== Methanococcus maripaludis cheA Chemotaxis protein CheA ==

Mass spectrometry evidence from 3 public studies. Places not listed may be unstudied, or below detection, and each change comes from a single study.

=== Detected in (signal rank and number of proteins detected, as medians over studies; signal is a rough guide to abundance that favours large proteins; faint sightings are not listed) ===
- cultured cells; rank 260 of 730 (3 studies, 150 to 470)

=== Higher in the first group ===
- HR2 coculture sample 300 vs ancestral coculture — syntrophic coculture of Methanococcus maripaludis and Desulfovibrio vulgaris — 2.1× (n=5)
- HR2 coculture sample 1000 vs ancestral coculture — syntrophic coculture of Methanococcus maripaludis and Desulfovibrio vulgaris — 1.8× (n=5)